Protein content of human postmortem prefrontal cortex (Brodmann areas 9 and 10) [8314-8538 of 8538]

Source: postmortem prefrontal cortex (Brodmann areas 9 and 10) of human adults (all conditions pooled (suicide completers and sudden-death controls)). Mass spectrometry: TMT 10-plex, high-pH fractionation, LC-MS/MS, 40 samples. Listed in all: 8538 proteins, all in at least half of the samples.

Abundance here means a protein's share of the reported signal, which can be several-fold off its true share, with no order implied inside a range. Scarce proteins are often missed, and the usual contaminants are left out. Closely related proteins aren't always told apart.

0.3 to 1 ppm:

| Gene | Description |
| --- | --- |
| ABCG1 | ATP-binding cassette sub-family G member 1 |
| ABHD14A | Protein ABHD14A |
| ADH4 | All-trans-retinol dehydrogenase [NAD(+)] ADH4 |
| ANKRD13C | Ankyrin repeat domain-containing protein 13C |
| ANTKMT | Adenine nucleotide translocase lysine N-methyltransferase |
| AP4B1 | AP-4 complex subunit beta-1 |
| APBB2 | Amyloid beta A4 precursor protein-binding family B member 2 |
| ARAP3 | Arf-GAP with Rho-GAP domain, ANK repeat and PH domain-containing protein 3 |
| ARHGAP18 | Rho GTPase-activating protein 18 |
| ASCC2 | Activating signal cointegrator 1 complex subunit 2 |
| ATP2A1 | Sarcoplasmic/endoplasmic reticulum calcium ATPase 1 |
| ATP2A3 | Sarcoplasmic/endoplasmic reticulum calcium ATPase 3 |
| BCL7C | B-cell CLL/lymphoma 7 protein family member C |
| BLOC1S6 | Biogenesis of lysosome-related organelles complex 1 subunit 6 |
| BRD1 | Bromodomain-containing protein 1 |
| BSPRY | B box and SPRY domain-containing protein |
| BTN3A2 | Butyrophilin subfamily 3 member A2 |
| C1QL2 | Complement C1q-like protein 2 |
| C2orf80 | Uncharacterized protein C2orf80 |
| CASP10 | Caspase-10 |
| CASZ1 | Zinc finger protein castor homolog 1 |
| CCDC88B | Coiled-coil domain-containing protein 88B |
| CCDC9B | Coiled-coil domain-containing protein 9B |
| CCND2 | G1/S-specific cyclin-D2 |
| CCNL1 | Cyclin-L1 |
| CCT6B | T-complex protein 1 subunit zeta-2 |
| CDK12 | Cyclin-dependent kinase 12 |
| CDK7 | Cyclin-dependent kinase 7 |
| CDKN2AIPNL | CDKN2AIP N-terminal-like protein |
| CGN | Cingulin |
| CHAD | Chondroadherin |
| CHST14 | Carbohydrate sulfotransferase 14 |
| CLCN2 | Chloride channel protein 2 |
| COL25A1 | Collagen alpha-1(XXV) chain |
| COL4A5 | Collagen alpha-5(IV) chain |
| COL9A2 | Collagen alpha-2(IX) chain |
| CTNNAL1 | Alpha-catulin |
| CYP1B1 | Cytochrome P450 1B1 |
| CYP4V2 | Cytochrome P450 4V2 |
| DAXX | Death domain-associated protein 6 |
| DDX60 | Probable ATP-dependent RNA helicase DDX60 |
| DENND3 | DENN domain-containing protein 3 |
| DHX58 | ATP-dependent RNA helicase DHX58 |
| DUS3L | tRNA-dihydrouridine(47) synthase [NAD(P)(+)]-like |
| DUSP10 | Dual specificity protein phosphatase 10 |
| DUSP9 | Dual specificity protein phosphatase 9 |
| DVL2 | Segment polarity protein dishevelled homolog DVL-2 |
| EEF2K | Eukaryotic elongation factor 2 kinase |
| EFEMP2 | EGF-containing fibulin-like extracellular matrix protein 2 |
| ELL | RNA polymerase II elongation factor ELL |
| EMX1 | Homeobox protein EMX1 |
| EPHA10 | EPH receptor A10, isoform CRA_b |
| ESF1 | ESF1 homolog |
| EVA1B | Protein eva-1 homolog B |
| EYA3 | Protein phosphatase EYA3 |
| FAM199X | Protein FAM199X |
| FBRSL1 | Fibrosin-1-like protein |
| FES | Tyrosine-protein kinase Fes/Fps |
| FLYWCH2 | FLYWCH family member 2 |
| FOXJ3 | Forkhead box protein J3 |
| FTSJ1 | tRNA (cytidine(32)/guanosine(34)-2'-O)-methyltransferase |
| GABRG1 | Gamma-aminobutyric acid receptor subunit gamma-1 |
| GBP2 | Guanylate-binding protein 2 |
| GIMAP6 | GTPase IMAP family member 6 |
| GJB1 | Gap junction beta-1 protein |
| GNL3L | Guanine nucleotide-binding protein-like 3-like protein |
| GPAM | Glycerol-3-phosphate acyltransferase 1, mitochondrial |
| GREM2 | Gremlin-2 |
| GRIK1 | Glutamate receptor ionotropic, kainate 1 |
| GRIK4 | Glutamate receptor ionotropic, kainate 4 |
| GYPA | Glycophorin-A |
| HAT1 | Histone acetyltransferase type B catalytic subunit |
| HCK | Tyrosine-protein kinase HCK |
| HERPUD1 | Homocysteine-responsive endoplasmic reticulum-resident ubiquitin-like domain member 1 protein |
| HMBOX1 | Homeobox-containing protein 1 |
| HPS3 | BLOC-2 complex member HPS3 |
| HYPK | Huntingtin-interacting protein K |
| IFI35 | Interferon-induced 35 kDa protein |
| IGLV3-10 | Immunoglobulin lambda variable 3-10 |
| INO80 | Chromatin-remodeling ATPase INO80 |
| JAG2 | Protein jagged-2 |
| KCNA5 | Potassium voltage-gated channel subfamily A member 5 |
| KCNJ18 | Inward rectifier potassium channel 18 |
| KCTD17 | BTB/POZ domain-containing protein KCTD17 |
| KDM2A | Lysine-specific demethylase 2A |
| KDM5B | Lysine-specific demethylase 5B |
| KHNYN | Protein KHNYN |
| LENG8 | Leukocyte receptor cluster member 8 |
| LETM2 | LETM1 domain-containing protein LETM2, mitochondrial |
| LRCH4 | Leucine-rich repeat and calponin homology domain-containing protein 4 |
| LRP3 | Low-density lipoprotein receptor-related protein 3 |
| LRRC24 | Leucine-rich repeat-containing protein 24 |
| MAPKBP1 | Mitogen-activated protein kinase-binding protein 1 |
| MBIP | MAP3K12-binding inhibitory protein 1 |
| MED21 | Mediator of RNA polymerase II transcription subunit 21 |
| MLLT4 | Afadin |
| MMP9 | Matrix metalloproteinase-9 |
| MTERF2 | Transcription termination factor 2, mitochondrial |
| NFKBIB | NF-kappa-B inhibitor beta |
| NHLRC1 | E3 ubiquitin-protein ligase NHLRC1 |
| NKAIN3 | Sodium/potassium-transporting ATPase subunit beta-1-interacting protein 3 |
| NOL8 | Nucleolar protein 8 |
| NOS2 | Nitric oxide synthase, inducible |
| NOTCH3 | Neurogenic locus notch homolog protein 3 |
| NPAS1 | Neuronal PAS domain-containing protein 1 |
| OAF | Out at first protein homolog |
| ODF2 | Outer dense fiber protein 2 |
| OGFOD1 | Prolyl 3-hydroxylase OGFOD1 |
| P4HA2 | Prolyl 4-hydroxylase subunit alpha-2 |
| PABPC5 | Polyadenylate-binding protein 5 |
| PCDHB12 | Protocadherin beta-12 |
| PCDHB4 | Protocadherin beta-4 |
| PCDHB5 | Protocadherin beta-5 |
| PCDHGA2 | Protocadherin gamma-A2 |
| PCDHGB7 | Protocadherin gamma-B7 |
| PDP2 | [Pyruvate dehydrogenase [acetyl-transferring]]-phosphatase 2, mitochondrial |
| PDZRN4 | PDZ domain-containing RING finger protein 4 |
| PGLYRP2 | N-acetylmuramoyl-L-alanine amidase |
| PGPEP1 | Pyroglutamyl-peptidase 1 |
| PKLR | Pyruvate kinase PKLR |
| PLAUR | Urokinase plasminogen activator surface receptor |
| POLR1E | DNA-directed RNA polymerase I subunit RPA49 |
| POLR1G | DNA-directed RNA polymerase I subunit RPA34 |
| PPP1R14C | Protein phosphatase 1 regulatory subunit 14C |
| PRDM8 | PR domain zinc finger protein 8 |
| PRKD2 | Serine/threonine-protein kinase D2 |
| PWWP3B | PWWP domain-containing DNA repair factor 3B |
| RBFOX2 | RNA binding protein fox-1 homolog 2 |
| RBL2 | Retinoblastoma-like protein 2 |
| RBM47 | RNA-binding protein 47 |
| RBM6 | RNA-binding protein 6 |
| RBMS2 | RNA-binding motif, single-stranded-interacting protein 2 |
| RBMS3 | RNA-binding motif, single-stranded-interacting protein 3 |
| RCHY1 | RING finger and CHY zinc finger domain-containing protein 1 |
| RCOR2 | REST corepressor 2 |
| RECK | Reversion-inducing cysteine-rich protein with Kazal motifs |
| RFC3 | Replication factor C subunit 3 |
| RFX3 | Transcription factor RFX3 |
| RIC1 | Guanine nucleotide exchange factor subunit RIC1 |
| SALL2 | Sal-like protein 2 |
| SCN7A | Sodium channel protein type 7 subunit alpha |
| SEPT1 | Septin-1 |
| SEPT7 | Septin-7 |
| SERPINB2 | Plasminogen activator inhibitor 2 |
| SETD1B | Histone-lysine N-methyltransferase SETD1B |
| SETMAR | Histone-lysine N-methyltransferase SETMAR |
| SFT2D1 | Vesicle transport protein SFT2A |
| SIRT1 | NAD-dependent protein deacetylase sirtuin-1 |
| SLC6A4 | Sodium-dependent serotonin transporter |
| SNX21 | Sorting nexin-21 |
| SRFBP1 | Serum response factor-binding protein 1 |
| STAT5A | Signal transducer and activator of transcription 5A |
| STK3 | Serine/threonine-protein kinase 3 |
| SURF2 | Surfeit locus protein 2 |
| SVIL | Supervillin |
| SYS1 | Protein SYS1 homolog |
| TBC1D14 | TBC1 domain family member 14 |
| TBXAS1 | Thromboxane-A synthase |
| TCIRG1 | V-type proton ATPase 116 kDa subunit a 3 |
| TEPSIN | AP-4 complex accessory subunit Tepsin |
| THBS2 | Thrombospondin-2 |
| TMA16 | Translation machinery-associated protein 16 |
| TMEM67 | Meckelin |
| TOP3A | DNA topoisomerase 3-alpha |
| TRAF3IP1 | TRAF3-interacting protein 1 |
| TRIM59-IFT80 | Tripartite motif-containing protein 59 |
| TRPC6 | Short transient receptor potential channel 6 |
| TSEN2 | tRNA-splicing endonuclease subunit Sen2 |
| TTI1 | TELO2-interacting protein 1 homolog |
| TUBB8B | Tubulin beta 8B |
| UBXN10 | UBX domain-containing protein 10 |
| UIMC1 | BRCA1-A complex subunit RAP80 |
| VASH1 | Tubulinyl-Tyr carboxypeptidase 1 |
| WASH6P | WAS protein family homolog 6 |
| WRAP53 | Telomerase Cajal body protein 1 |
| YAP1 | Transcriptional coactivator YAP1 |
| ZCCHC8 | Zinc finger CCHC domain-containing protein 8 |
| ZDHHC13 | Palmitoyltransferase ZDHHC13 |
| ZFC3H1 | Zinc finger C3H1 domain-containing protein |
| ZFTRAF1 | Zinc finger TRAF-type-containing protein 1 |
| ZFYVE28 | Lateral signaling target protein 2 homolog |
| ZNF407 | Zinc finger protein 407 |

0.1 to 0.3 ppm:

| Gene name | Name |
| --- | --- |
| ABI3BP | Target of Nesh-SH3 |
| ARR3 | Arrestin-C |
| BRWD1 | Bromodomain and WD repeat-containing protein 1 |
| CAS1 | CAS1 domain-containing protein 1 |
| CBLB | E3 ubiquitin-protein ligase CBL-B |
| CHD9 | Chromodomain-helicase-DNA-binding protein 9 |
| CHST7 | Carbohydrate sulfotransferase 7 |
| CRTAP | Cartilage-associated protein |
| CUEDC1 | CUE domain-containing protein 1 |
| FAM219A | Protein FAM219A |
| GPN3 | GPN-loop GTPase 3 |
| GPRC5C | G-protein-coupled receptor family C group 5 member C |
| GTF2E2 | Transcription initiation factor IIE subunit beta |
| HMOX1 | Heme oxygenase 1 |
| IGKV1-27 | Protein IGKV1-27 |
| IL1RAPL2 | X-linked interleukin-1 receptor accessory protein-like 2 |
| KIF16B | Kinesin-like protein KIF16B |
| KPTN | KICSTOR complex protein kaptin |
| LGALS9 | Galectin-9 |
| LOX | Protein-lysine 6-oxidase |
| LRRC1 | Leucine-rich repeat-containing protein 1 |
| LSR | Lipolysis-stimulated lipoprotein receptor |
| MCOLN1 | Mucolipin-1 |
| MMP2 | 72 kDa type IV collagenase |
| MTERF1 | Transcription termination factor 1, mitochondrial |
| NCF4 | Neutrophil cytosol factor 4 |
| NGB | Neuroglobin |
| NLGN1 | Neuroligin-1 |
| PMF1 | Polyamine-modulated factor 1 |
| POT1 | Protection of telomeres protein 1 |
| PPM1M | Protein phosphatase 1M |
| RHOBTB1 | Rho-related BTB domain-containing protein 1 |
| RNF113A | E3 ubiquitin-protein ligase RNF113A |
| RRAGA | Ras-related GTP-binding protein A |
| TMEM175 | Endosomal/lysosomal proton channel TMEM175 |
| UPF3A | Regulator of nonsense transcripts 3A |
| URB2 | Unhealthy ribosome biogenesis protein 2 homolog |
| WDR55 | WD repeat-containing protein 55 |
| WIZ | Protein Wiz |
| YBX3 | Y-box-binding protein 3 |
| ZCCHC3 | Zinc finger CCHC domain-containing protein 3 |
| ZNF281 | Zinc finger protein 281 |

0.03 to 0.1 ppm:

| Gene name | Protein name |
| --- | --- |
| DUSP6 | Dual specificity protein phosphatase 6 |